**Vibrio cholerae rpoN knockout versus wild type: whole-cell proteome [1-204 of 819]**

The rpoN gene encodes sigma-54, an alternative RNA polymerase sigma factor needed for flagellar gene expression, nitrogen metabolism and other functions. Sigma-54 is also required for LuxO to switch on the Qrr small RNAs, which repress the quorum-sensing master regulator HapR. Losing rpoN should therefore both impair flagellar genes and leave HapR-controlled genes in their high-density state. Whole-cell proteomes of the knockout and wild type were compared by TMT proteomics.

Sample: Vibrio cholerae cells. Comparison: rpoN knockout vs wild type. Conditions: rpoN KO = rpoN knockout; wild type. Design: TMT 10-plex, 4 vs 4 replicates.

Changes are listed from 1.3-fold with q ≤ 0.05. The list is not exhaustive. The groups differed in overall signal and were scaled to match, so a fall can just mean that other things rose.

Of 2189 proteins tested, 410 were higher and 409 lower in “rpoN KO” than in “wild type”.

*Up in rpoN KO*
symbol,protein,fold_change,consistent_replicates,q
VC_A0689,Phasin_2 domain-containing protein,16x,4/4,9e-09
VC_A0883,Non-hemolytic enterotoxin lytic component L1,15x,4/4,4e-09
VC_A0688,Polyhydroxyalkanoic acid synthase,11x,4/4,1e-08
VC_A0978,"Amino acid ABC transporter, periplasmic amino acid-binding protein, putative",8.1x,4/4,5e-09
VC_A0882,Non-hemolytic enterotoxin lytic component L1,7.7x,4/4,7e-09
VC_1591,"Oxidoreductase, short-chain dehydrogenase/reductase family",7.5x,4/4,2e-09
VC_A0690,Acetyl-CoA acetyltransferase,7.4x,4/4,2e-06
VC_A0877,"Hydrolase, putative",7.3x,4/4,1e-07
VC_A0160,Aromatic amino acid permease,6.5x,4/4,2e-07
tnaA,Tryptophanase,6.4x,4/4,3e-09
VC_1590,Acetolactate synthase,6.3x,4/4,4e-09
VC_A0881,Inclusion body protein,5.8x,4/4,4e-08
VC_A0115,DotU domain-containing protein,5.8x,4/4,5e-06
VC_A0738,TraF protein,5.6x,4/4,9e-09
VC_1952,Chitinase,5.3x,2/2,2e-05
VC_2705,"Sodium/solute symporter, putative",5.2x,4/4,9e-09
acsA,Acetyl-coenzyme A synthetase,5.1x,4/4,1e-08
VC_A0032,Uncharacterized protein,4.9x,4/4,2e-08
VC_A0900,Lactamase_B domain-containing protein,4.9x,4/4,3e-08
VC_1362,"Amino acid ABC transporter, periplasmic amino acid-binding protein",4.6x,4/4,4e-09
VC_A0108,Type VI secretion system contractile sheath large subunit,4.5x,4/4,4e-08
VC_A1113,Putrescine-binding periplasmic protein,4.4x,4/4,3e-09
prtV,Pre-pro-metalloprotease PrtV,4.4x,4/4,2e-08
padC,Probable phenolic acid decarboxylase,4.4x,4/4,3e-08
VC_A0884,Non-hemolytic enterotoxin lytic component L1,4.2x,4/4,4e-06
VC_A0116,ClpB protein,4.2x,4/4,3e-08
VC_A0140,Spindolin-related protein,4.2x,4/4,2e-06
VC_A0691,Acetoacetyl-CoA reductase,4.1x,4/4,5e-08
VC_1937,PlsC domain-containing protein,4.1x,4/4,2e-05
VC_0089,Cytochrome c551 peroxidase,4.1x,4/4,1e-05
VC_A0031,Methyl-accepting chemotaxis protein,4x,4/4,4e-09
cspD,Cold shock-like protein CspD,4x,4/4,1e-06
VC_0736,Isocitrate lyase,3.9x,4/4,1e-07
VC_A0645,VOC domain-containing protein,3.8x,4/4,2e-08
katG,Catalase-peroxidase,3.8x,4/4,9e-09
VC_A1034,Methyl-accepting chemotaxis protein,3.7x,4/4,2e-08
VC_A1033,"Extracellular solute-binding protein, putative",3.5x,4/4,3e-08
cobB,NAD-dependent protein deacylase,3.5x,4/4,5e-07
crl,Sigma factor-binding protein Crl,3.3x,4/4,9e-07
VC_A0119,ImpA_N domain-containing protein,3.3x,4/4,1e-06
VC_A1088,Methyl-accepting chemotaxis protein,3.3x,4/4,9e-09
VC_A0195,OMP_b-brl domain-containing protein,3.3x,4/4,1e-08
VC_A1094,Purine-binding chemotaxis protein CheW,3.2x,2/2,1e-05
VC_A0981,PBPb domain-containing protein,3.2x,4/4,5e-06
VC_A0112,FHA domain-containing protein,3.2x,4/4,9e-09
VC_1370,GGDEF family protein,3.2x,4/4,5e-06
VC_A1087,"Anti-sigma F factor antagonist, putative",3.2x,4/4,3e-08
VC_A0274,Carbonic anhydrase,3.1x,4/4,2e-07
ompW,Outer membrane protein W,3.1x,4/4,3e-06
VC_1334,Tricarboxylic transport TctC,3.1x,4/4,6e-08
VC_1248,Methyl-accepting chemotaxis protein,3.1x,4/4,9e-09
VC_A1039,"Amino acid ABC transporter, periplasmic amino acid-binding protein",3.1x,4/4,1e-07
VC_A1092,Methyl-accepting chemotaxis protein,3.1x,4/4,3e-09
VC_1332,DUF112 domain-containing protein,3.1x,4/4,6e-07
VC_2550,Protein YtfJ,3x,4/4,2e-06
VC_A0268,Methyl-accepting chemotaxis protein,3x,4/4,4e-09
VC_A0639,AcrA/AcrE family protein,3x,4/4,9e-07
VC_1284,6-phospho-beta-glucosidase,2.9x,4/4,1e-07
VC_1189,Uncharacterized protein,2.9x,2/2,6e-05
glgC2,Glucose-1-phosphate adenylyltransferase 2,2.9x,4/4,3e-06
VC_1643,Methyl-accepting chemotaxis protein,2.8x,4/4,4e-09
VC_2264,UPF0325 protein VC_2264,2.8x,4/4,2e-08
hlyA,Hemolysin,2.7x,4/4,2e-05
VC_A0685,"Iron(III) ABC transporter, periplasmic iron-compound-binding protein",2.7x,4/4,1e-08
VC_A0988,Methyl-accepting chemotaxis protein,2.7x,4/4,8e-06
VC_1868,Methyl-accepting chemotaxis protein,2.7x,4/4,6e-08
VC_A0114,Type VI secretion system baseplate subunit TssK,2.7x,4/4,2e-07
metE,5-methyltetrahydropteroyltriglutamate--homocysteine methyltransferase,2.7x,4/4,6e-09
VC_A0459,Lipoprotein,2.7x,4/4,8e-05
VC_2334,Zinc transporter ZntB,2.6x,4/4,2e-05
VC_1216,GGDEF family protein,2.6x,4/4,1e-07
VC_1249,Glycine cleavage system transcriptional repressor,2.6x,4/4,1e-07
VC_A0155,"NADH dehydrogenase, putative",2.5x,4/4,1e-06
VC_A1054,NAD(P)-bd_dom domain-containing protein,2.5x,4/4,2e-08
VC_A1095,Phosphorelay protein LuxU,2.5x,4/4,1e-07
VC_0976,Protein QmcA,2.5x,4/4,1e-06
VC_2613,Phosphoribulokinase,2.5x,4/4,1e-07
VC_1539,Probable ketoamine kinase VC_1539,2.4x,4/4,3e-08
VC_1603,PBPb domain-containing protein,2.4x,4/4,4e-07
VC_A0405,Uncharacterized protein,2.4x,4/4,7e-06
VC_0300,Cyclic nucleotide-binding domain-containing protein,2.4x,4/4,1e-06
VC_A0539,UPF0312 protein VC_A0539,2.4x,4/4,5e-07
VC_A0120,IcmF-related protein,2.4x,4/4,0.0003
VC_1675,"Multidrug resistance protein, putative",2.4x,4/4,3e-08
VC_A0759,"Arginine ABC transporter, periplasmic arginine-binding protein",2.3x,4/4,0.0002
hap,Hemagglutinin/proteinase,2.3x,4/4,5e-05
VC_0995,"PTS system, N-acetylglucosamine-specific IIABC component",2.3x,4/4,5e-07
VC_0365,Bacterioferritin,2.3x,4/4,9e-06
VC_A0107,Type VI secretion system contractile sheath small subunit,2.3x,4/4,0.0006
VC_0665,Sigma-54 dependent transcriptional regulator,2.3x,4/4,9e-09
VC_0076,Universal stress protein,2.3x,4/4,2e-06
VC_1394,Methyl-accepting chemotaxis protein,2.3x,4/4,0.0002
VC_1406,Methyl-accepting chemotaxis protein,2.3x,4/4,3e-07
VC_1359,"Amino acid ABC transporter, ATP-binding protein",2.3x,4/4,2e-06
VC_A0702,Iron-containing alcohol dehydrogenase,2.2x,4/4,9e-06
VC_2358,Hemerythrin domain-containing protein,2.2x,4/4,7e-06
VC_1710,PAS/EAL family protein,2.2x,4/4,4e-08
VC_2008,Pyruvate kinase,2.2x,4/4,4e-08
VC_1349,Phosphorelay protein LuxU,2.2x,4/4,9e-07
VC_A0594,Hemolysin,2.2x,4/4,7e-06
VC_0697,PilZ domain-containing protein,2.2x,4/4,2e-07
hlyB,Methyl-accepting chemotaxis protein HlyB,2.2x,4/4,1e-07

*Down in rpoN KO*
gene,name,fold_change,consistent_replicates,q
flaD,Flagellin D,5.5x,4/4,6e-10
VC_1512,"Formate dehydrogenase, iron-sulfur subunit",5.3x,4/4,9e-09
VC_2207,FlgO domain-containing protein,5.1x,4/4,4e-09
flaA,Flagellin A,4.5x,4/4,1e-09
VC_0880,Efflux pump component MtrF,4.3x,4/4,1e-07
glpK,Glycerol kinase,4.2x,4/4,9e-09
VC_2197,Flagellar hook protein FlgE,4x,4/4,8e-05
flgI,Flagellar P-ring protein,3.8x,4/4,5e-06
VC_2191,Flagellar hook-associated protein 1,3.8x,4/4,2e-08
VC_0018,16 kDa heat shock protein A,3.7x,4/4,7e-09
VC_1008,Sodium-type flagellar protein MotY,3.7x,4/4,9e-07
flaC,Flagellin C,3.7x,4/4,2e-07
VC_0706,"Sigma-54 modulation protein, putative",3.5x,4/4,1e-07
VC_1678,Phage shock protein A,3.3x,4/4,7e-05
tcpP,Toxin coregulated pilus biosynthesis protein P,3.2x,2/2,4e-05
VC_A0129,"Ribose ABC transporter, permease protein",3.2x,4/4,2e-07
VC_1343,"Peptidase, M20A family",3.1x,4/4,0.0001
VC_2529,RNA polymerase sigma-54 factor,3x,4/4,1e-08
flgH,Flagellar L-ring protein,2.9x,4/4,2e-06
VC_0687,"Carbon starvation protein A, putative",2.9x,4/4,3e-07
tcpH,Toxin coregulated pilus biosynthesis protein H,2.9x,2/2,5e-05
VC_A0898,"6-phosphogluconate dehydrogenase, decarboxylating",2.9x,4/4,4e-08
VC_1511,"Formate dehydrogenase, cytochrome B556 subunit",2.9x,4/4,3e-08
ompV,Outer membrane protein OmpV,2.8x,4/4,2e-06
VC_0972,"Porin, putative",2.8x,4/4,7e-08
VC_2305,Outer membrane protein OmpK,2.8x,4/4,1e-06
VC_0200,Iron(III) compound receptor,2.8x,4/4,1e-08
VC_0522,"Beta-ketoadipate enol-lactone hydrolase, putative",2.8x,4/4,4e-07
zwf,Glucose-6-phosphate 1-dehydrogenase,2.8x,4/4,8e-09
flaB,Flagellin B,2.8x,4/4,2e-07
btuB,Vitamin B12 transporter BtuB,2.8x,4/4,6e-08
VC_1185,GGDEF family protein,2.7x,4/4,9e-07
VC_A0136,Glycerophosphoryl diester phosphodiesterase,2.6x,4/4,3e-08
VC_A0779,DAO domain-containing protein,2.5x,4/4,4e-08
VC_1579,Enterobactin synthetase component F-related protein,2.5x,4/4,7e-09
VC_1577,Lipid A biosynthesis lauroyl acyltransferase,2.5x,4/4,6e-06
VC_A0663,Methyl-accepting chemotaxis protein,2.5x,4/4,1e-05
VC_A0068,Methyl-accepting chemotaxis protein,2.5x,4/4,3e-08
rbsA,Ribose import ATP-binding protein RbsA,2.5x,4/4,2e-08
VC_1467,HTH cro/C1-type domain-containing protein,2.4x,2/2,0.001
VC_0010,"Amino acid ABC transporter, periplasmic amino acid-binding portion",2.4x,4/4,2e-07
dns,Extracellular deoxyribonuclease,2.4x,4/4,0.004
VC_2647,Transcriptional regulator,2.4x,4/4,7e-06
VC_A0657,Glycerol-3-phosphate dehydrogenase,2.3x,4/4,1e-07
VC_2530,"Sigma-54 modulation protein, putative",2.3x,4/4,3e-05
VC_2434,Dehydrogenase,2.3x,4/4,2e-05
VC_A0747,Glycerol-3-phosphate dehydrogenase,2.3x,4/4,9e-09
VC_A0923,Methyl-accepting chemotaxis protein,2.2x,4/4,1e-08
VC_2044,Glutaredoxin,2.2x,2/2,9e-05
VC_A0576,Heme transport protein HutA,2.2x,4/4,1e-07
VC_A0859,"Oxidoreductase, aldo/keto reductase 2 family",2.2x,4/4,2e-06
lpxC,UDP-3-O-acyl-N-acetylglucosamine deacetylase,2.1x,4/4,5e-05
VC_A0137,Glycerol-3-phosphate transporter,2.1x,4/4,0.006
VC_A0025,"Transporter, NadC family",2.1x,4/4,0.0007
rnb,Exoribonuclease 2,2.1x,4/4,6e-08
apt,Adenine phosphoribosyltransferase,2.1x,4/4,2e-06
VC_A0130,Autoinducer 2-binding periplasmic protein LuxP,2.1x,4/4,3e-08
gpt,Xanthine-guanine phosphoribosyltransferase,2.1x,4/4,8e-08
zapB,Cell division protein ZapB,2.1x,4/4,1e-05
glpB,Anaerobic glycerol-3-phosphate dehydrogenase subunit B,2x,4/4,1e-07
iscR,HTH-type transcriptional regulator IscR,2x,4/4,0.005
VC_0620,"Peptide ABC transporter, periplasmic peptide-binding protein",2x,4/4,1e-07
VC_A0773,Methyl-accepting chemotaxis protein,2x,4/4,1e-06
VC_0449,Methyl-accepting chemotaxis protein,2x,4/4,4e-06
VC_0613,Beta-N-acetylhexosaminidase,1.9x,4/4,1e-06
VC_0911,Trehalose-6-phosphate hydrolase,1.9x,4/4,4e-08
VC_1624,Carboxynorspermidine synthase,1.9x,4/4,8e-06
VC_1649,"Trypsin, putative",1.9x,4/4,0.0005
tcpA,Toxin coregulated pilin,1.9x,2/2,0.0008
VC_0799,Citrate lyase alpha chain,1.9x,4/4,0.006
VC_2637,Peroxiredoxin family protein/glutaredoxin,1.9x,4/4,7e-06
VC_0617,"Peptide ABC transporter, ATP-binding protein",1.9x,4/4,3e-06
VC_0612,"Cellobiose/cellodextrin-phosphorylase, putative",1.9x,4/4,5e-05
fliS,Flagellar secretion chaperone FliS,1.9x,4/4,6e-05
VC_2022,Malonyl CoA-acyl carrier protein transacylase,1.9x,4/4,2e-05
vasX,Toxin VasX,1.9x,4/4,0.0005
VC_A0974,Methyl-accepting chemotaxis protein,1.9x,4/4,3e-05
VC_2698,Aspartate ammonia-lyase,1.9x,4/4,2e-07
cdpA,Cyclic di-GMP phosphodiesterase CdpA,1.9x,4/4,9e-06
VC_A1063,"Ornithine decarboxylase, inducible",1.9x,4/4,3e-05
VC_1079,Threonylcarbamoyl-AMP synthase,1.9x,4/4,4e-06
pgl,6-phosphogluconolactonase,1.9x,4/4,2e-05
VC_A0945,Maltodextrin-binding protein,1.9x,4/4,1e-06
ackA1,Acetate kinase 1,1.9x,4/4,4e-08
VC_1819,Aldehyde dehydrogenase,1.9x,4/4,6e-05
VC_2416,"2`,3`-cyclic-nucleotide 2`-phosphodiesterase, putative",1.9x,4/4,1e-06
VC_0616,"Peptide ABC transporter, ATP-binding protein",1.9x,4/4,2e-05
trmA,tRNA/tmRNA (uracil-C(5))-methyltransferase,1.9x,4/4,0.001
VC_2212,Fe3+-citrate ABC transporter substrate-binding protein,1.8x,4/4,0.0004
pta,Phosphate acetyltransferase,1.8x,4/4,8e-08
VC_1367,GGDEF family protein,1.8x,4/4,8e-07
rbsK,Ribokinase,1.8x,4/4,1e-05
VC_A0659,Protein F-related protein,1.8x,4/4,7e-06
VC_2222,Smr domain-containing protein,1.8x,4/4,0.002
VC_A0843,Glyceraldehyde 3-phosphate dehydrogenase,1.8x,4/4,2e-06
VC_1516,Iron-sulfur cluster-binding protein,1.8x,4/4,4e-06
VC_2206,Lipoprotein,1.8x,4/4,6e-06
VC_A0994,Amidinotransferase,1.8x,4/4,0.001
lamB,Maltoporin,1.8x,4/4,4e-07
pyrD,Dihydroorotate dehydrogenase (quinone),1.8x,4/4,5e-05
purL,Phosphoribosylformylglycinamidine synthase,1.8x,4/4,6e-08
VC_A0812,Leucine aminopeptidase-related protein,1.8x,4/4,1e-05

Flagellins, hook and ring proteins and the motor protein MotY are lower in the knockout, as expected for sigma-54-dependent flagellar genes. The polyhydroxyalkanoate cluster (phasin, PHA synthase, acetyl-CoA acetyltransferase, acetoacetyl-CoA reductase), type VI secretion components and the protease PrtV are higher, consistent with HapR being released from repression. Sigma-54 itself is still detected at about a third of wild-type level, which likely reflects the ratio compression seen with isobaric tags.